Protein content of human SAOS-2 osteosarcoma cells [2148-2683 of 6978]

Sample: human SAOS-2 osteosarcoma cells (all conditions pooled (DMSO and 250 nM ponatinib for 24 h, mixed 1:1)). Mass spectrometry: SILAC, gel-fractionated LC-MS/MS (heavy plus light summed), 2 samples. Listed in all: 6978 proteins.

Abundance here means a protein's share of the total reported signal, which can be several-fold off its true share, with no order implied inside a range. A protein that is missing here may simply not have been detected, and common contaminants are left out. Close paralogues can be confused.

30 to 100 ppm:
symbol	protein name
ABCB7	Iron-sulfur clusters transporter ABCB7, mitochondrial
ABCC1	Multidrug resistance-associated protein 1
ABHD11	sn-1-specific diacylglycerol lipase ABHD11
ABHD16A	Phosphatidylserine lipase ABHD16A
ABI1	Abl interactor 1
ABI2	Abl interactor 2
ABRACL	Costars family protein ABRACL
ACP1	Low molecular weight phosphotyrosine protein phosphatase
ACP2	Lysosomal acid phosphatase
ACSF2	Medium-chain acyl-CoA ligase ACSF2, mitochondrial
ACSF3	Malonate--CoA ligase ACSF3, mitochondrial
ACTR1B	Beta-centractin
ACY1	Aminoacylase-1
ADD3	Gamma-adducin
ADGRL2	Adhesion G protein-coupled receptor L2
ADI1	Acireductone dioxygenase
ADSS2	Adenylosuccinate synthetase isozyme 2
AFG2A	ATPase family gene 2 protein homolog A
AGK	Acylglycerol kinase, mitochondrial
AHCTF1	Protein ELYS
AKAP8	A-kinase anchor protein 8
ALDH16A1	Aldehyde dehydrogenase family 16 member A1
ANAPC7	Anaphase-promoting complex subunit 7
ANKRD13A	Ankyrin repeat domain-containing protein 13A
ANKZF1	tRNA endonuclease ANKZF1
AP2S1	AP-2 complex subunit sigma
AP3S1	AP-3 complex subunit sigma-1
APOO	MICOS complex subunit MIC26
APP	Amyloid-beta precursor protein
ARFGAP2	ADP-ribosylation factor GTPase-activating protein 2
ARFGEF2	Brefeldin A-inhibited guanine nucleotide-exchange protein 2
ARHGAP31	Rho GTPase-activating protein 31
ARHGAP35	Rho GTPase-activating protein 35
ARHGAP5	Rho GTPase-activating protein 5
ARIH2	E3 ubiquitin-protein ligase ARIH2
ARL8A	ADP-ribosylation factor-like protein 8A
ARMCX2	Armadillo repeat-containing X-linked protein 2
ARMCX3	Armadillo repeat-containing X-linked protein 3
ASAP3	Arf-GAP with SH3 domain, ANK repeat and PH domain-containing protein 3
ASCC2	Activating signal cointegrator 1 complex subunit 2
ATOX1	Copper transport protein ATOX1
ATP5MK	ATP synthase F(0) complex subunit k, mitochondrial
ATP6AP2	Renin receptor
ATP6V1G1	V-type proton ATPase subunit G 1
ATP6V1H	V-type proton ATPase subunit H
AUP1	Lipid droplet-regulating VLDL assembly factor AUP1
AXL	Tyrosine-protein kinase receptor UFO
B3GAT3	Galactosylgalactosylxylosylprotein 3-beta-glucuronosyltransferase 3
B4GALT1	Beta-1,4-galactosyltransferase 1
BCAS2	Pre-mRNA-splicing factor SPF27
BCCIP	BRCA2 and CDKN1A-interacting protein
BCKDHB	2-oxoisovalerate dehydrogenase subunit beta, mitochondrial
BDH1	D-beta-hydroxybutyrate dehydrogenase, mitochondrial
BDH2	Dehydrogenase/reductase SDR family member 6
BECN1	Beclin-1
BPTF	Nucleosome-remodeling factor subunit BPTF
BRAT1	Integrator complex assembly factor BRAT1
BRCC3	Lys-63-specific deubiquitinase BRCC36
BROX	BRO1 domain-containing protein BROX
BTAF1	TATA-binding protein-associated factor 172
BUD31	Protein BUD31 homolog
C11orf68	UPF0696 protein C11orf68
CARS2	Probable cysteine--tRNA ligase, mitochondrial
CASP6	Caspase-6
CASP8	Caspase-8
CAV2	Caveolin-2
CBL	E3 ubiquitin-protein ligase CBL
CC2D1B	Coiled-coil and C2 domain-containing protein 1B
CCDC134	Coiled-coil domain-containing protein 134
CCNB1	G2/mitotic-specific cyclin-B1
CD276	CD276 antigen
CD70	CD70 antigen
CD9	CD9 antigen
CDC16	Cell division cycle protein 16 homolog
CDC23	Cell division cycle protein 23 homolog
CDC42BPA	Serine/threonine-protein kinase MRCK alpha
CDIPT	CDP-diacylglycerol--inositol 3-phosphatidyltransferase
CDK5RAP2	CDK5 regulatory subunit-associated protein 2
CDKN2A	Cyclin-dependent kinase inhibitor 2A
CDKN2C	Cyclin-dependent kinase 4 inhibitor C
CELF1	CUGBP Elav-like family member 1
CEP131	Centrosomal protein of 131 kDa
CEP55	Centrosomal protein of 55 kDa
CFAP20	Cilia- and flagella-associated protein 20
CHM	Rab proteins geranylgeranyltransferase component A 1
CHST14	Carbohydrate sulfotransferase 14
CKAP2	Cytoskeleton-associated protein 2
CLASP2	CLIP-associating protein 2
CLEC16A	Protein CLEC16A
CMAS	N-acylneuraminate cytidylyltransferase
CMTR1	Cap-specific mRNA (nucleoside-2'-O-)-methyltransferase 1
CNOT10	CCR4-NOT transcription complex subunit 10
CNOT3	CCR4-NOT transcription complex subunit 3
CNRIP1	CB1 cannabinoid receptor-interacting protein 1
COG1	Conserved oligomeric Golgi complex subunit 1
COG6	Conserved oligomeric Golgi complex subunit 6
COG7	Conserved oligomeric Golgi complex subunit 7
COMMD1	COMM domain-containing protein 1
COMMD4	COMM domain-containing protein 4
COMMD5	COMM domain-containing protein 5
COMMD9	COMM domain-containing protein 9
COX6C	Cytochrome c oxidase subunit 6C
CPOX	Oxygen-dependent coproporphyrinogen-III oxidase, mitochondrial
CPT1A	Carnitine O-palmitoyltransferase 1, liver isoform
CRIP2	Cysteine-rich protein 2
CSNK1A1/CSNK1A1L	Casein kinase I isoform alpha
CSTF1	Cleavage stimulation factor subunit 1
CTSA	Lysosomal protective protein
CTSB	Cathepsin B
CUX1	Homeobox protein cut-like 1
CYB5A	Cytochrome b5
DAB2	Disabled homolog 2
DAGLB	Diacylglycerol lipase-beta
DAPK3	Death-associated protein kinase 3
DAZAP1	DAZ-associated protein 1
DBR1	Lariat debranching enzyme
DCAF1	DDB1- and CUL4-associated factor 1
DCPS	m7GpppX diphosphatase
DCTD	Deoxycytidylate deaminase
DCTPP1	dCTP pyrophosphatase 1
DCUN1D1	DCN1-like protein 1
DDAH2	Putative hydrolase DDAH2
DDX50	ATP-dependent RNA helicase DDX50
DDX51	ATP-dependent RNA helicase DDX51
DENR	Density-regulated protein
DERA	Deoxyribose-phosphate aldolase
DHCR7	7-dehydrocholesterol reductase
DHFR	Dihydrofolate reductase
DHX38	Pre-mRNA-splicing factor ATP-dependent RNA helicase PRP16
DIP2B	Disco-interacting protein 2 homolog B
DLGAP5	Disks large-associated protein 5
DNAAF5	Dynein axonemal assembly factor 5
DNAJA3	DnaJ homolog subfamily A member 3, mitochondrial
DNAJB4	DnaJ homolog subfamily B member 4
DNAJC10	DnaJ homolog subfamily C member 10
DNAJC2	DnaJ homolog subfamily C member 2
DNPH1	5-hydroxymethyl-dUMP N-hydrolase
DOCK10	Dedicator of cytokinesis protein 10
DOHH	Deoxyhypusine hydroxylase
DOLPP1	Dolichyldiphosphatase 1
DPM3	Dolichol-phosphate mannosyltransferase subunit 3
DPP9	Dipeptidyl peptidase 9
DPY19L1	Protein C-mannosyl-transferase DPY19L1
DUSP3	Dual specificity protein phosphatase 3
DYNLT1	Dynein light chain Tctex-type 1
ECHDC1	Ethylmalonyl-CoA decarboxylase
EDIL3	EGF-like repeat and discoidin I-like domain-containing protein 3
EED	Polycomb protein EED
EIF2D	Eukaryotic translation initiation factor 2D
EIF4E2	Eukaryotic translation initiation factor 4E type 2
ELMOD2	ELMO domain-containing protein 2
ELOA	Elongin-A
ELP1	Elongator complex protein 1
EMC2	ER membrane protein complex subunit 2
EPS8	Epidermal growth factor receptor kinase substrate 8
EPS8L2	Epidermal growth factor receptor kinase substrate 8-like protein 2
ERMP1	Endoplasmic reticulum metallopeptidase 1
ETFDH	Electron transfer flavoprotein-ubiquinone oxidoreductase, mitochondrial
EXOSC5	Exosome complex component RRP46
EXOSC6	Exosome complex component MTR3
EXOSC8	Exosome complex component RRP43
EXOSC9	Exosome complex component RRP45
FAM114A2	Protein FAM114A2
FAM120C	Constitutive coactivator of PPAR-gamma-like protein 2
FAM177A1	Protein FAM177A1
FBXL18	F-box/LRR-repeat protein 18
FDXR	NADPH:adrenodoxin oxidoreductase, mitochondrial
FHIP2A	FHF complex subunit HOOK interacting protein 2A
FIP1L1	Pre-mRNA 3'-end-processing factor FIP1
FLAD1	FAD synthase
FLOT1	Flotillin-1
GABARAPL2	Gamma-aminobutyric acid receptor-associated protein-like 2
GALNS	N-acetylgalactosamine-6-sulfatase
GATAD2A	Transcriptional repressor p66-alpha
GET3	ATPase GET3
GET4	Golgi to ER traffic protein 4 homolog
GFPT2	Glutamine--fructose-6-phosphate aminotransferase [isomerizing] 2
GGH	Gamma-glutamyl hydrolase
GID8	Glucose-induced degradation protein 8 homolog
GIT1	ARF GTPase-activating protein GIT1
GJA1	Gap junction alpha-1 protein
GLIPR2	Golgi-associated plant pathogenesis-related protein 1
GLYR1	Cytokine-like nuclear factor N-PAC
GMDS	GDP-mannose 4,6 dehydratase
GMPR2	GMP reductase 2
GNAI3	Guanine nucleotide-binding protein G(i) subunit alpha-3
GNB2	Guanine nucleotide-binding protein G(I)/G(S)/G(T) subunit beta-2
GOLGA2	Golgin subfamily A member 2
GOLM1	Golgi membrane protein 1
GOLT1B	Vesicle transport protein GOT1B
GPHN	Gephyrin
GPR89A/GPR89B	Golgi pH regulator A
GPSM1	G-protein-signaling modulator 1
GSDMD	Gasdermin-D
GTF2B	Transcription initiation factor IIB
H1-2	Histone H1.2
H2BC14/H2BC15/H2BC9/…	Histone H2B type 1-M
HAPLN1	Hyaluronan and proteoglycan link protein 1
HARS2	Histidine--tRNA ligase, mitochondrial
HCCS	Holocytochrome c-type synthase
HDAC6	Protein deacetylase HDAC6
HEATR6	HEAT repeat-containing protein 6
HECTD3	E3 ubiquitin-protein ligase HECTD3
HELLS	Lymphoid-specific helicase
HELZ	Probable helicase with zinc finger domain
HERC1	Probable E3 ubiquitin-protein ligase HERC1
HERC2	E3 ubiquitin-protein ligase HERC2
HIBCH	3-hydroxyisobutyryl-CoA hydrolase, mitochondrial
HIGD1A	HIG1 domain family member 1A, mitochondrial
HIP1	Huntingtin-interacting protein 1
HIP1R	Huntingtin-interacting protein 1-related protein
HM13	Signal peptide peptidase
HMGCR	3-hydroxy-3-methylglutaryl-coenzyme A reductase
HMGN2/HMGN3	Non-histone chromosomal protein HMG-17
HMGN5	High mobility group nucleosome-binding domain-containing protein 5
HMMR	Hyaluronan mediated motility receptor
HPCAL1/HPCA	Hippocalcin-like protein 1
HPF1	Histone PARylation factor 1
HS1BP3	HCLS1-binding protein 3
HS2ST1	Heparan sulfate 2-O-sulfotransferase 1
HSP90AA4P	Putative heat shock protein HSP 90-alpha A4
HSPB7	Heat shock protein beta-7
IGF1R	Insulin-like growth factor 1 receptor
IGF2BP2	Insulin-like growth factor 2 mRNA-binding protein 2
ILVBL	2-hydroxyacyl-CoA lyase 2
INTS1	Integrator complex subunit 1
INTS7	Integrator complex subunit 7
ISOC1	Isochorismatase domain-containing protein 1
ITGA6	Integrin alpha-6
ITSN1	Intersectin-1
IVD	Isovaleryl-CoA dehydrogenase, mitochondrial
JPT2	Jupiter microtubule associated homolog 2
KDM5C	Lysine-specific demethylase 5C
KIAA2013	Uncharacterized protein KIAA2013
KIF15	Kinesin-like protein KIF15
KIF21A	Kinesin-like protein KIF21A
KIF23	Kinesin-like protein KIF23
KLC4	Kinesin light chain 4
KMT2C	Histone-lysine N-methyltransferase 2C
KPNA3	Importin subunit alpha-4
LAMB1	Laminin subunit beta-1
LANCL1	Glutathione S-transferase LANCL1
LARP4B	La-related protein 4B
LARP7	La-related protein 7
LGALS3BP	Galectin-3-binding protein
LIMS1	LIM and senescent cell antigen-like-containing domain protein 1
LLGL1	Lethal(2) giant larvae protein homolog 1
LMAN2L	VIP36-like protein
LRCH3	DISP complex protein LRCH3
LRWD1	Leucine-rich repeat and WD repeat-containing protein 1
LSM12	Protein LSM12
LSM3	U6 snRNA-associated Sm-like protein LSm3
LSM6	U6 snRNA-associated Sm-like protein LSm6
LZIC	Protein LZIC
MAGEC2	Melanoma-associated antigen C2
MAGED1	Melanoma-associated antigen D1
MAN2A1	Alpha-mannosidase 2
MAP1S	Microtubule-associated protein 1S
MAP3K4	Mitogen-activated protein kinase kinase kinase 4
MAP4K5	Mitogen-activated protein kinase kinase kinase kinase 5
MAPK3	Mitogen-activated protein kinase 3
MARCHF5	E3 ubiquitin-protein ligase MARCHF5
MARK2	Serine/threonine-protein kinase MARK2
MBOAT7	Membrane-bound acylglycerophosphatidylinositol O-acyltransferase MBOAT7
MCU	Calcium uniporter protein, mitochondrial
MED14	Mediator of RNA polymerase II transcription subunit 14
MED23	Mediator of RNA polymerase II transcription subunit 23
METTL3	N(6)-adenosine-methyltransferase catalytic subunit METTL3
MFF	Mitochondrial fission factor
MFGE8	Lactadherin
MFN2	Mitofusin-2
MGAT2	Alpha-1,6-mannosyl-glycoprotein 2-beta-N-acetylglucosaminyltransferase
MIOS	GATOR2 complex protein MIOS
MIX23	Protein MIX23
MOB4	MOB-like protein phocein
MPC2	Mitochondrial pyruvate carrier 2
MRPL1	Large ribosomal subunit protein uL1m
MRPL15	Large ribosomal subunit protein uL15m
MRPL17	Large ribosomal subunit protein bL17m
MRPL20	Large ribosomal subunit protein bL20m
MRPL21	Large ribosomal subunit protein bL21m
MRPL23	Large ribosomal subunit protein uL23m
MRPL24	Large ribosomal subunit protein uL24m
MRPL28	Large ribosomal subunit protein bL28m
MRPL3	Large ribosomal subunit protein uL3m
MRPL38	Large ribosomal subunit protein mL38
MRPL4	Large ribosomal subunit protein uL4m
MRPL41	Large ribosomal subunit protein mL41
MRPL43	Large ribosomal subunit protein mL43
MRPL45	Large ribosomal subunit protein mL45
MRPL49	Large ribosomal subunit protein mL49
MRPL50	Large ribosomal subunit protein mL50
MRPL9	Large ribosomal subunit protein bL9m
MRPS23	Small ribosomal subunit protein mS23
MRPS27	Small ribosomal subunit protein mS27
MSTO1	Protein misato homolog 1
MTMR2	Phosphatidylinositol-3,5-bisphosphate 3-phosphatase MTMR2
MTX2	Metaxin-2
MYCBP	c-Myc-binding protein
NAT10	RNA cytidine acetyltransferase
NAV1	Neuron navigator 1
NBAS	NBAS subunit of NRZ tethering complex
NBN	Nibrin
NCK1	SH2/SH3 adapter protein NCK1
NCKIPSD	NCK-interacting protein with SH3 domain
NDC1	Nucleoporin NDC1
NDC80	Kinetochore protein NDC80 homolog
NDUFB11	NADH dehydrogenase [ubiquinone] 1 beta subcomplex subunit 11, mitochondrial
NDUFB4	NADH dehydrogenase [ubiquinone] 1 beta subcomplex subunit 4
NDUFB9	NADH dehydrogenase [ubiquinone] 1 beta subcomplex subunit 9
NDUFS5	NADH dehydrogenase [ubiquinone] iron-sulfur protein 5
NDUFS8	NADH dehydrogenase [ubiquinone] iron-sulfur protein 8, mitochondrial
NDUFV2	NADH dehydrogenase [ubiquinone] flavoprotein 2, mitochondrial
NECAP2	Adaptin ear-binding coat-associated protein 2
NEK9	Serine/threonine-protein kinase Nek9
NELFB	Negative elongation factor B
NENF	Neudesin
NF1	Neurofibromin
NFS1	Cysteine desulfurase
NFU1	NFU1 iron-sulfur cluster scaffold homolog, mitochondrial
NGLY1	Peptide-N(4)-(N-acetyl-beta-glucosaminyl)asparagine amidase
NIP7	60S ribosome subunit biogenesis protein NIP7 homolog
NIPBL	Nipped-B-like protein
NIPSNAP2	Protein NipSnap homolog 2
NISCH	Nischarin
NIT2	Omega-amidase NIT2
NME7	Nucleoside diphosphate kinase homolog 7
NMNAT1	Nicotinamide/nicotinic acid mononucleotide adenylyltransferase 1
NOB1	RNA-binding protein NOB1
NOL9	Polynucleotide 5'-hydroxyl-kinase NOL9
NTM	Neurotrimin
NTMT1	N-terminal Xaa-Pro-Lys N-methyltransferase 1
NUDCD2	NudC domain-containing protein 2
NUDT1	Oxidized purine nucleoside triphosphate hydrolase
NUDT16	U8 snoRNA-decapping enzyme
NUF2	Kinetochore protein Nuf2
NUP37	Nucleoporin Nup37
NUSAP1	Nucleolar and spindle-associated protein 1
OCIAD1	OCIA domain-containing protein 1
OSBPL11	Oxysterol-binding protein-related protein 11
OSGEP	tRNA N6-adenosine threonylcarbamoyltransferase
OTUD4	OTU domain-containing protein 4
OXA1L	Mitochondrial inner membrane protein OXA1L
PAF1	RNA polymerase II-associated factor 1 homolog
PALS2	Protein PALS2
PAPOLA	Poly(A) polymerase alpha
PCID2	PCI domain-containing protein 2
PCOLCE	Procollagen C-endopeptidase enhancer 1
PDCD11	Protein RRP5 homolog
PDCD4	Programmed cell death protein 4
PDLIM3	PDZ and LIM domain protein 3
PDPK1/PDPK2P	3-phosphoinositide-dependent protein kinase 1
PES1	Pescadillo homolog
PEX5	Peroxisomal targeting signal 1 receptor
PFDN4	Prefoldin subunit 4
PGP	Glycerol-3-phosphate phosphatase
PHF5A	PHD finger-like domain-containing protein 5A
PIEZO1	Piezo-type mechanosensitive ion channel component 1
PIP4K2C	Phosphatidylinositol 5-phosphate 4-kinase type-2 gamma
PKP1	Plakophilin-1
PLCH1	1-phosphatidylinositol 4,5-bisphosphate phosphodiesterase eta-1
PLCL2	Inactive phospholipase C-like protein 2
POLE3	DNA polymerase epsilon subunit 3
POLR1C	DNA-directed RNA polymerases I and III subunit RPAC1
POLR2A	DNA-directed RNA polymerase II subunit RPB1
POLR2E	DNA-directed RNA polymerases I, II, and III subunit RPABC1
POLR3C	DNA-directed RNA polymerase III subunit RPC3
PPIE	Peptidyl-prolyl cis-trans isomerase E
PPIL4	Peptidyl-prolyl cis-trans isomerase-like 4
PPM1B	Protein phosphatase 1B
PPP2R2A	Serine/threonine-protein phosphatase 2A 55 kDa regulatory subunit B alpha isoform
PPP3R1	Calcineurin subunit B type 1
PPP4C	Serine/threonine-protein phosphatase 4 catalytic subunit
PRC1	Protein regulator of cytokinesis 1
PREB	Guanine nucleotide-exchange factor SEC12
PRKACA	cAMP-dependent protein kinase catalytic subunit alpha
PRKRA	Interferon-inducible double-stranded RNA-dependent protein kinase activator A
PRPF39	Pre-mRNA-processing factor 39
PRRC2A	Protein PRRC2A
PRUNE1	Exopolyphosphatase PRUNE1
PRXL2A	Peroxiredoxin-like 2A
PSPH	Phosphoserine phosphatase
PTK2	Focal adhesion kinase 1
PXN	Paxillin
QRICH1	Transcriptional regulator QRICH1
RAB35	Ras-related protein Rab-35
RAB9A	Ras-related protein Rab-9A
RABGEF1	Rab5 GDP/GTP exchange factor
RABL6	Rab-like protein 6
RAE1	mRNA export factor RAE1
RALA	Ras-related protein Ral-A
RANBP9	Ran-binding protein 9
RBFOX2	RNA binding protein fox-1 homolog 2
RBM15	RNA-binding protein 15
RBM28	RNA-binding protein 28
RBMX	RNA-binding motif protein, X chromosome
REPS1	RalBP1-associated Eps domain-containing protein 1
RIF1	Telomere-associated protein RIF1
RIMOC1	RAB7A-interacting MON1-CCZ1 complex subunit 1
RIPK1	Receptor-interacting serine/threonine-protein kinase 1
RMDN1	Regulator of microtubule dynamics protein 1
RNMT	mRNA cap guanine-N(7) methyltransferase
RP2	Protein XRP2
RPAP3	RNA polymerase II-associated protein 3
RPL10	Large ribosomal subunit protein uL16
RPL26L1	Ribosomal protein uL24-like
RPP30	Ribonuclease P protein subunit p30
RPRD2	Regulation of nuclear pre-mRNA domain-containing protein 2
S100A4	Protein S100-A4
SAMD9	Sterile alpha motif domain-containing protein 9
SAMHD1	Deoxynucleoside triphosphate triphosphohydrolase SAMHD1
SAP18	Histone deacetylase complex subunit SAP18
SCAMP1	Secretory carrier-associated membrane protein 1
SCAMP3	Secretory carrier-associated membrane protein 3
SCYL1	N-terminal kinase-like protein
SCYL2	SCY1-like protein 2
SDF2L1	Stromal cell-derived factor 2-like protein 1
SEH1L	Nucleoporin SEH1
SELENOF	Selenoprotein F
SEPHS1	Selenide, water dikinase 1
SEPTIN10	Septin-10
SEPTIN5	Septin-5
SEPTIN7	Septin-7
SETD3	Actin-histidine N-methyltransferase
SHC1	SHC-transforming protein 1
SHCBP1	SHC SH2 domain-binding protein 1
SHOC2	Leucine-rich repeat protein SHOC-2
SKIC2	Superkiller complex protein 2
SLAIN2	SLAIN motif-containing protein 2
SLC25A20	Mitochondrial carnitine/acylcarnitine carrier protein
SLC25A22	Mitochondrial glutamate carrier 1
SLC30A7	Zinc transporter 7
SLC35B2	Adenosine 3'-phospho 5'-phosphosulfate transporter 1
SLC35F6	Solute carrier family 35 member F6
SLC38A10	Solute carrier family 38 member 10
SMAP1	Stromal membrane-associated protein 1
SMARCD1	SWI/SNF-related matrix-associated actin-dependent regulator of chromatin subfamily D member 1
SMG1	Serine/threonine-protein kinase SMG1
SMPD4	Sphingomyelin phosphodiesterase 4
SMS	Spermine synthase
SMTN	Smoothelin
SMU1	WD40 repeat-containing protein SMU1
SNAPIN	SNARE-associated protein Snapin
SNRNP40	U5 small nuclear ribonucleoprotein 40 kDa protein
SNU13	NHP2-like protein 1
SNW1	SNW domain-containing protein 1
SON	Protein SON
SPCS1	Signal peptidase complex subunit 1
SPRYD4	SPRY domain-containing protein 4
SPTB	Spectrin beta chain, erythrocytic
SPTLC1	Serine palmitoyltransferase 1
SRGAP2	SLIT-ROBO Rho GTPase-activating protein 2
SRP19	Signal recognition particle 19 kDa protein
STAMBP	STAM-binding protein
STAT2	Signal transducer and activator of transcription 2
STAT5B/STAT5A	Signal transducer and activator of transcription 5B
STK26	Serine/threonine-protein kinase 26
STK38L	Serine/threonine-protein kinase 38-like
STRBP	Spermatid perinuclear RNA-binding protein
STRN4	Striatin-4
SUMO1	Small ubiquitin-related modifier 1
SYNC	Syncoilin
SYNE2	Nesprin-2
SYNGR2	Synaptogyrin-2
SYNJ1	Synaptojanin-1
SYNJ2	Synaptojanin-2
TAPBP	Tapasin
TARS2	Threonine--tRNA ligase, mitochondrial
TBC1D13	TBC1 domain family member 13
TCAF1	TRPM8 channel-associated factor 1
TCF25	Ribosome quality control complex subunit TCF25
TERF2IP	Telomeric repeat-binding factor 2-interacting protein 1
TFIP11	Tuftelin-interacting protein 11
TGFB1I1	Transforming growth factor beta-1-induced transcript 1 protein
TGOLN2	Trans-Golgi network integral membrane protein 2
THOC2	THO complex subunit 2
THUMPD1	THUMP domain-containing protein 1
THUMPD3	tRNA (guanine(6)-N(2))-methyltransferase THUMP3
TICAM2/TMED7	TIR domain-containing adapter molecule 2
TIGAR	Fructose-2,6-bisphosphatase TIGAR
TIMM9	Mitochondrial import inner membrane translocase subunit Tim9
TKT	Transketolase
TMEM192	Transmembrane protein 192
TMEM263	Transmembrane protein 263
TMEM97	Sigma intracellular receptor 2
TMLHE	Trimethyllysine dioxygenase, mitochondrial
TOP2A	DNA topoisomerase 2-alpha
TP53BP1	TP53-binding protein 1
TP53I3	Quinone oxidoreductase PIG3
TPD52L2	Tumor protein D54
TRAM2	Translocating chain-associated membrane protein 2
TRAPPC6B	Trafficking protein particle complex subunit 6B
TRAPPC8	Trafficking protein particle complex subunit 8
TRIM26	Tripartite motif-containing protein 26
TRMT1	tRNA (guanine(26)-N(2))-dimethyltransferase
TRMT6	tRNA (adenine(58)-N(1))-methyltransferase non-catalytic subunit TRM6
TSC2	Tuberin
TSC22D2	TSC22 domain family protein 2
TSNAX	Translin-associated protein X
TTC1	Tetratricopeptide repeat protein 1
TTC28	Tetratricopeptide repeat protein 28
TTF2	Transcription termination factor 2
TTN	Titin
TXNDC9	Thioredoxin domain-containing protein 9
TXNRD2	Thioredoxin reductase 2, mitochondrial
UBA3	NEDD8-activating enzyme E1 catalytic subunit
UBE2G2	Ubiquitin-conjugating enzyme E2 G2
UBE2S	Ubiquitin-conjugating enzyme E2 S
UBE2T	Ubiquitin-conjugating enzyme E2 T
UBE4A	Ubiquitin conjugation factor E4 A
UBL4A	Ubiquitin-like protein 4A
UBLCP1	Ubiquitin-like domain-containing CTD phosphatase 1
UBR7	Putative E3 ubiquitin-protein ligase UBR7
UBXN4	UBX domain-containing protein 4
UBXN6	UBX domain-containing protein 6
USP47	Ubiquitin carboxyl-terminal hydrolase 47
USP48	Ubiquitin carboxyl-terminal hydrolase 48
VAC14	Protein VAC14 homolog
VKORC1	Vitamin K epoxide reductase complex subunit 1
VKORC1L1	Vitamin K epoxide reductase complex subunit 1-like protein 1
VPS11	Vacuolar protein sorting-associated protein 11 homolog
VPS16	Vacuolar protein sorting-associated protein 16 homolog
VPS18	Vacuolar protein sorting-associated protein 18 homolog
VPS50	Syndetin
VPS52	Vacuolar protein sorting-associated protein 52 homolog
VRK1	Serine/threonine-protein kinase VRK1
WASL	Actin nucleation-promoting factor WASL
WDHD1	WD repeat and HMG-box DNA-binding protein 1
WDR4	tRNA (guanine-N(7)-)-methyltransferase non-catalytic subunit WDR4
XPR1	Solute carrier family 53 member 1
XRCC1	DNA repair protein XRCC1
XYLB	Xylulose kinase
YME1L1	ATP-dependent zinc metalloprotease YME1L1
ZCCHC8	Zinc finger CCHC domain-containing protein 8
ZNF598	E3 ubiquitin-protein ligase ZNF598
ZRANB2	Zinc finger Ran-binding domain-containing protein 2